Interaction partners of NPHP4 S862N versus wild-type NPHP4 in human SK-N-BE2 neuroblastoma cells

NPHP4 (nephrocystin-4) restricts varicella-zoster virus in neuronal cells, and the S862N substitution, found in people with severe VZV infections of the central nervous system, weakens this activity. HA-tagged wild-type and S862N NPHP4 were each expressed in the human neuroblastoma line SK-N-BE2 and pulled down with anti-HA beads, and the co-purifying proteins of the two baits were compared directly.

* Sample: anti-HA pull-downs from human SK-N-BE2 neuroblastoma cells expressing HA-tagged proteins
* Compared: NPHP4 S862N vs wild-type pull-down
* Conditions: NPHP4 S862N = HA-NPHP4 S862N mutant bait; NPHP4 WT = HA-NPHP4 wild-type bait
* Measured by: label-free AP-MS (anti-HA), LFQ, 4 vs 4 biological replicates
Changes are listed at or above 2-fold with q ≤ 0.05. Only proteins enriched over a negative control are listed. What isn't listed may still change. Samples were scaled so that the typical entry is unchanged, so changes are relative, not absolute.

Of 1168 proteins compared, none was higher and 2 lower in “NPHP4 S862N” than in “NPHP4 WT”.

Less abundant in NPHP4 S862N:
gene,description,factor
YWHAE,14-3-3 protein epsilon,2.6-fold
YWHAB,14-3-3 protein beta/alpha,2.3-fold

Two 14-3-3 isoforms, epsilon and beta, were lower with the S862N mutant. 14-3-3 proteins typically bind phosphorylated serine motifs, so replacing a serine is a plausible way to lose this binding.